## Proteome of an anaerobic Candidatus Lokiarchaeum ossiferum B35 enrichment culture grown on casein hydrolysate [1-227 of 4330]

Candidatus Lokiarchaeum ossiferum is an Asgard archaeon, a member of the archaeal group thought to be most closely related to the ancestor of eukaryotes. Strain B35 is not grown in pure culture but in an anaerobic enrichment that also contains partner microbes, including sulfate-reducing bacteria. Cells were harvested at mid-exponential phase from cultures grown on casein hydrolysate as the main carbon source, washed, and the whole cell pellet was analysed. Proteins were identified against the genomes of the community members, so the list mixes proteins from the archaeon and its partners.

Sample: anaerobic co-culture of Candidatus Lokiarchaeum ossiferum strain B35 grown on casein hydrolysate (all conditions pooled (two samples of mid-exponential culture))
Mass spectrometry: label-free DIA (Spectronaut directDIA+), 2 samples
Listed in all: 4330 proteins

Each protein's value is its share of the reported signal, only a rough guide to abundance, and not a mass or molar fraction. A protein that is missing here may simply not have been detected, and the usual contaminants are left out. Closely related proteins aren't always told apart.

DGCBBPAI00778, Alanine dehydrogenase 2: 1.6%
DGCBBPAI02568, hypothetical protein: 1.5%
DGCBBPAI01754, hypothetical protein: 1.5%
BGHNGLKD00698, Thioredoxin 1: 1.4%
DGCBBPAI01056, hypothetical protein: 1.4%
DGCBBPAI01647, Adenylylsulfate reductase subunit alpha: 1.3%
BGHNGLKD00040, hypothetical protein: 1.2%
DGCBBPAI03256, DNA-binding protein HU: 1.1%
DGCBBPAI00017, Flagellin: 1.1%
DGCBBPAI00567, Sulfite reductase, dissimilatory-type subunit alpha: 1%
DGCBBPAI01680, Sulfite reductase, dissimilatory-type subunit gamma: 1%
GNAMCCOK00283, hypothetical protein: 0.94%
DGCBBPAI01350, Sulfate adenylyltransferase: 0.91%
BGHNGLKD00856, Adenylate kinase: 0.9%
GNAMCCOK01327, hypothetical protein: 0.86%
DGCBBPAI00621, Coenzyme A disulfide reductase: 0.78%
DGCBBPAI00568, Sulfite reductase, dissimilatory-type subunit beta: 0.78%
DGCBBPAI00758, Peptidoglycan-associated lipoprotein: 0.76%
GNAMCCOK01691, hypothetical protein: 0.72%
GNAMCCOK04469, Glutamate dehydrogenase: 0.67%
DGCBBPAI02231, Elongation factor Tu: 0.66%
DGCBBPAI01850, ATP synthase subunit beta: 0.65%
GNAMCCOK00733, Vitamin B12 import ATP-binding protein BtuD: 0.63%
DGCBBPAI01621, Elongation factor Ts: 0.62%
GNAMCCOK02304, hypothetical protein: 0.57%
DGCBBPAI02116, Chaperone protein DnaK: 0.55%
DGCBBPAI01041, Glycine cleavage system H protein: 0.54%
GNAMCCOK02450, Glycine cleavage system H protein: 0.53%
BGHNGLKD01983, Stage 0 sporulation protein A: 0.52%
GNAMCCOK01595, 3-ketoacyl-CoA thiolase: 0.51%
DGCBBPAI00210, Periplasmic: 0.49%
DGCBBPAI01648, Adenylylsulfate reductase subunit beta: 0.48%
DGCBBPAI03163, 60 kDa chaperonin 5: 0.47%
DGCBBPAI02225, 50S ribosomal protein L1: 0.46%
DGCBBPAI01848, ATP synthase subunit alpha: 0.46%
DGCBBPAI00321, Manganese-dependent inorganic pyrophosphatase: 0.45%
DGCBBPAI02839, 2-iminobutanoate/2-iminopropanoate deaminase: 0.45%
DGCBBPAI03164, 10 kDa chaperonin 1: 0.45%
DGCBBPAI01496, Acyl carrier protein: 0.44%
DGCBBPAI03137, hypothetical protein: 0.43%
DGCBBPAI01503, 6,7-dimethyl-8-ribityllumazine synthase: 0.43%
DGCBBPAI00441, hypothetical protein: 0.43%
GNAMCCOK01554, hypothetical protein: 0.4%
DGCBBPAI01035, Peptidoglycan-associated lipoprotein: 0.36%
DGCBBPAI01169, hypothetical protein: 0.34%
DGCBBPAI02224, 50S ribosomal protein L10: 0.34%
DGCBBPAI01321, 30S ribosomal protein S4: 0.33%
DGCBBPAI01846, ATP synthase subunit b: 0.33%
DGCBBPAI02681, 30S ribosomal protein S6: 0.33%
DGCBBPAI01167, Transcriptional regulatory protein QseF: 0.33%
GNAMCCOK02614, hypothetical protein: 0.32%
DGCBBPAI01643, hypothetical protein: 0.31%
DGCBBPAI01348, 30S ribosomal protein S7: 0.31%
GNAMCCOK03343, hypothetical protein: 0.31%
DGCBBPAI01327, 50S ribosomal protein L30: 0.29%
GNAMCCOK05126, Acetyl-coenzyme A synthetase: 0.29%
DGCBBPAI01281, 1,3-propanediol dehydrogenase: 0.28%
DGCBBPAI00031, Glycerol kinase: 0.28%
GNAMCCOK01654, F420-non-reducing hydrogenase vhc subunit A: 0.28%
DGCBBPAI02790, Pyruvate:ferredoxin oxidoreductase: 0.27%
GNAMCCOK01657, hypothetical protein: 0.27%
DGCBBPAI02188, FKBP-type peptidyl-prolyl cis-trans isomerase SlyD: 0.26%
DGCBBPAI02656, TRAP-T-associated universal stress protein TeaD: 0.26%
GNAMCCOK04980, Chromosome partition protein Smc: 0.26%
DGCBBPAI02711, Nigerythrin: 0.26%
GNAMCCOK04399, D-erythrose-4-phosphate dehydrogenase: 0.25%
GNAMCCOK01780, hypothetical protein: 0.25%
DGCBBPAI01463, hypothetical protein: 0.24%
DGCBBPAI01645, hypothetical protein: 0.24%
GNAMCCOK01197, hypothetical protein: 0.24%
DGCBBPAI01339, 30S ribosomal protein S3: 0.24%
DGCBBPAI01679, Inosine-5'-monophosphate dehydrogenase: 0.24%
DGCBBPAI02687, hypothetical protein: 0.23%
DGCBBPAI00144, hypothetical protein: 0.22%
GNAMCCOK01590, Potassium-transporting ATPase ATP-binding subunit: 0.22%
DGCBBPAI01337, 50S ribosomal protein L29: 0.21%
GNAMCCOK02254, Glutamyl-tRNA(Gln) amidotransferase subunit E: 0.21%
DGCBBPAI01333, 50S ribosomal protein L5: 0.21%
DGCBBPAI00135, Adenylate kinase: 0.21%
DGCBBPAI02735, Stage 0 sporulation protein A: 0.21%
DGCBBPAI00977, 4-hydroxy-tetrahydrodipicolinate synthase: 0.2%
DGCBBPAI01372, Bifunctional protein FolD protein: 0.2%
GNAMCCOK04916, Cobalamin-binding protein: 0.2%
DGCBBPAI01336, 30S ribosomal protein S17: 0.2%
DGCBBPAI02088, 50S ribosomal protein L13: 0.2%
DGCBBPAI02673, hypothetical protein: 0.2%
DGCBBPAI00327, Ribosome hibernation promotion factor: 0.2%
GNAMCCOK01946, Elongation factor 1-alpha: 0.19%
GNAMCCOK00734, Glucose import ATP-binding protein GlcV: 0.19%
GNAMCCOK01185, Elongation factor 2: 0.19%
DGCBBPAI01845, ATP synthase subunit b': 0.18%
GNAMCCOK03548, hypothetical protein: 0.18%
GNAMCCOK00716, Tubulin-like protein CetZ: 0.18%
DGCBBPAI00559, hypothetical protein: 0.18%
DGCBBPAI00043, Peptidyl-prolyl cis-trans isomerase cyp18: 0.17%
DGCBBPAI01149, Bacterial non-heme ferritin: 0.17%
GNAMCCOK01326, 3-ketoacyl-CoA thiolase: 0.17%
DGCBBPAI01625, Ribosome-recycling factor: 0.17%
DGCBBPAI01338, 50S ribosomal protein L16: 0.17%
DGCBBPAI01653, 30S ribosomal protein S16: 0.17%
GNAMCCOK02903, hypothetical protein: 0.17%
GNAMCCOK01519, hypothetical protein: 0.17%
DGCBBPAI01498, Serine hydroxymethyltransferase: 0.17%
GNAMCCOK00073, hypothetical protein: 0.16%
BGHNGLKD00782, Periplasmic: 0.16%
DGCBBPAI00124, Chemotaxis protein CheW: 0.16%
DGCBBPAI02838, hypothetical protein: 0.16%
GNAMCCOK03307, Iron-sulfur cluster carrier protein: 0.16%
GNAMCCOK03549, hypothetical protein: 0.16%
DGCBBPAI01315, Trigger factor: 0.15%
DGCBBPAI02795, Acetate kinase: 0.15%
DGCBBPAI01326, 50S ribosomal protein L15: 0.15%
GNAMCCOK04245, hypothetical protein: 0.15%
BGHNGLKD03483, 30S ribosomal protein S5: 0.15%
GNAMCCOK01391, Chaperone protein DnaK: 0.15%
DGCBBPAI02679, 50S ribosomal protein L9: 0.15%
DGCBBPAI01803, hypothetical protein: 0.15%
DGCBBPAI02023, Peptidyl-prolyl cis-trans isomerase D: 0.15%
DGCBBPAI00696, hypothetical protein: 0.15%
GNAMCCOK01219, NAD(P)H-quinone oxidoreductase subunit I, chloroplastic: 0.15%
DGCBBPAI00777, Glutamine-binding periplasmic protein: 0.15%
GNAMCCOK01655, H(2):CoB-CoM heterodisulfide,ferredoxin reductase subunit B: 0.14%
DGCBBPAI00979, Integration host factor subunit beta: 0.14%
DGCBBPAI02168, hypothetical protein: 0.14%
GNAMCCOK04895, Dihydromethanophenazine:CoB--CoM heterodisulfide reductase subunit D: 0.14%
GNAMCCOK02960, hypothetical protein: 0.14%
DGCBBPAI02799, hypothetical protein: 0.14%
GNAMCCOK04139, hypothetical protein: 0.14%
DGCBBPAI01743, hypothetical protein: 0.14%
DGCBBPAI00273, hypothetical protein: 0.14%
DGCBBPAI01323, 30S ribosomal protein S13: 0.13%
DGCBBPAI01357, Tetrathionate reductase subunit B: 0.13%
GNAMCCOK01347, Thiol:disulfide interchange protein DsbD: 0.13%
GNAMCCOK03084, hypothetical protein: 0.13%
DGCBBPAI02277, CCA-adding enzyme: 0.13%
GNAMCCOK00729, hypothetical protein: 0.13%
GNAMCCOK03592, 50S ribosomal protein L29: 0.13%
GNAMCCOK04400, Phosphoglycerate kinase: 0.13%
DGCBBPAI01342, 50S ribosomal protein L2: 0.13%
DGCBBPAI00504, Transcription termination/antitermination protein NusA: 0.13%
GNAMCCOK02824, hypothetical protein: 0.13%
DGCBBPAI03080, Protein DrgA: 0.13%
DGCBBPAI00201, Cell division coordinator CpoB: 0.13%
GNAMCCOK05045, hypothetical protein: 0.12%
DGCBBPAI00595, Enolase: 0.12%
GNAMCCOK00075, hypothetical protein: 0.12%
DGCBBPAI00826, hypothetical protein: 0.12%
GNAMCCOK03680, Thermosome subunit alpha: 0.12%
DGCBBPAI01613, Elongation factor G: 0.12%
DGCBBPAI00240, General stress protein CTC: 0.12%
GNAMCCOK01217, hypothetical protein: 0.12%
GNAMCCOK04081, Serine hydroxymethyltransferase: 0.12%
DGCBBPAI01462, hypothetical protein: 0.12%
GNAMCCOK04795, hypothetical protein: 0.12%
BGHNGLKD03141, Integration host factor subunit alpha: 0.12%
BGHNGLKD03309, ATP synthase subunit b': 0.12%
DGCBBPAI00335, Phosphoribosylformylglycinamidine synthase: 0.12%
GNAMCCOK02063, 2-aminoethylphosphonate--pyruvate transaminase: 0.12%
GNAMCCOK01524, Phosphoenolpyruvate synthase: 0.12%
DGCBBPAI02767, 30S ribosomal protein S1: 0.12%
DGCBBPAI01320, DNA-directed RNA polymerase subunit alpha: 0.12%
DGCBBPAI02035, hypothetical protein: 0.12%
GNAMCCOK02909, Glutamate formimidoyltransferase: 0.12%
GNAMCCOK01461, Putative branched-chain-amino-acid aminotransferase: 0.12%
GNAMCCOK00315, hypothetical protein: 0.11%
DGCBBPAI03142, hypothetical protein: 0.11%
DGCBBPAI01355, hypothetical protein: 0.11%
GNAMCCOK00169, 2-amino-3-ketobutyrate coenzyme A ligase: 0.11%
DGCBBPAI03129, Nitrite reductase: 0.11%
DGCBBPAI01344, 50S ribosomal protein L4: 0.11%
DGCBBPAI03093, putative transcriptional regulatory protein: 0.11%
DGCBBPAI01331, 30S ribosomal protein S8: 0.11%
DGCBBPAI01460, Anaerobic sulfite reductase subunit B: 0.11%
DGCBBPAI01345, 50S ribosomal protein L3: 0.11%
GNAMCCOK04141, Phosphoenolpyruvate carboxykinase: 0.1%
DGCBBPAI01138, Fructose-1,6-bisphosphatase class 2: 0.1%
DGCBBPAI01174, hypothetical protein: 0.1%
GNAMCCOK03569, hypothetical protein: 0.1%
GNAMCCOK05093, hypothetical protein: 0.1%
DGCBBPAI00067, Ketol-acid reductoisomerase (NAD(+)): 0.1%
GNAMCCOK01110, hypothetical protein: 0.1%
DGCBBPAI00898, hypothetical protein: 0.1%
GNAMCCOK02910, hypothetical protein: 0.1%
DGCBBPAI01458, Fructose-bisphosphate aldolase: 0.1%
GNAMCCOK01548, hypothetical protein: 0.099%
DGCBBPAI01847, ATP synthase subunit delta: 0.097%
DGCBBPAI00610, Adenylosuccinate synthetase: 0.096%
GNAMCCOK00755, K(+)-stimulated pyrophosphate-energized sodium pump: 0.096%
DGCBBPAI00314, Elongation factor P: 0.096%
GNAMCCOK00717, Tubulin-like protein CetZ: 0.093%
DGCBBPAI00699, Periplasmic dipeptide transport protein: 0.093%
GNAMCCOK00074, hypothetical protein: 0.092%
DGCBBPAI00998, Sec translocon accessory complex subunit YajC: 0.092%
GNAMCCOK00067, hypothetical protein: 0.092%
DGCBBPAI01028, 5-hydroxybenzimidazole synthase BzaA: 0.091%
DGCBBPAI02560, hypothetical protein: 0.091%
GNAMCCOK02576, Proteasome subunit alpha: 0.091%
DGCBBPAI01430, Rubrerythrin: 0.09%
GNAMCCOK01487, hypothetical protein: 0.089%
DGCBBPAI02145, hypothetical protein: 0.088%
DGCBBPAI02156, 50S ribosomal protein L20: 0.088%
GNAMCCOK02564, S-adenosylmethionine synthase: 0.087%
GNAMCCOK01512, Glutamine synthetase: 0.087%
GNAMCCOK00732, hypothetical protein: 0.087%
DGCBBPAI01592, Pyruvate kinase: 0.087%
DGCBBPAI01156, 30S ribosomal protein S1: 0.087%
DGCBBPAI00409, hypothetical protein: 0.087%
DGCBBPAI01980, Glycine betaine-binding periplasmic protein OusX: 0.087%
DGCBBPAI01349, 30S ribosomal protein S12: 0.086%
GNAMCCOK00711, hypothetical protein: 0.085%
GNAMCCOK04894, hypothetical protein: 0.085%
GNAMCCOK03074, hypothetical protein: 0.085%
GNAMCCOK00731, hypothetical protein: 0.084%
DGCBBPAI01319, hypothetical protein: 0.084%
GNAMCCOK00792, hypothetical protein: 0.084%
DGCBBPAI02158, Translation initiation factor IF-3: 0.084%
DGCBBPAI00605, DNA-directed RNA polymerase subunit omega: 0.083%
DGCBBPAI01466, hypothetical protein: 0.083%
DGCBBPAI03316, L-cystine-binding protein FliY: 0.083%
DGCBBPAI03136, hypothetical protein: 0.082%
GNAMCCOK01285, hypothetical protein: 0.082%
GNAMCCOK03723, hypothetical protein: 0.082%
DGCBBPAI02950, Chemotaxis protein CheV: 0.082%
DGCBBPAI02207, NADP-dependent malic enzyme: 0.082%
GNAMCCOK01323, hypothetical protein: 0.081%
GNAMCCOK03732, S-inosyl-L-homocysteine hydrolase: 0.081%
DGCBBPAI00546, hypothetical protein: 0.08%

The most abundant proteins are largely from the sulfate-reducing bacterial partner: dissimilatory sulfite reductase subunits, adenylylsulfate reductase, sulfate adenylyltransferase, flagellin and peptidoglycan-associated lipoproteins. Proteins attributable to the archaeon, such as transcription initiation factor IIB, mostly rank lower. Protein levels therefore reflect the make-up of the community as well as expression within each organism.